Os02g0194200 Zinc finger CCCH domain-containing protein 14 in Oryza sativa [Q7F8R0]

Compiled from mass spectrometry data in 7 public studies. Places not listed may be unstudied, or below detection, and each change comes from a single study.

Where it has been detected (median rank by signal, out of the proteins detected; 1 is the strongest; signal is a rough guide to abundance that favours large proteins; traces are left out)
- leaf (Oryza sativa with Magnaporthe oryzae) [rank 1200 of 2300 (1 study)]
- cultured cells [rank 1100 of 1900 (1 study)]
- seedling [rank 2200 of 4200 (1 study)]
- leaf [rank 2900 of 6200 (5 studies, 180 to 4100)]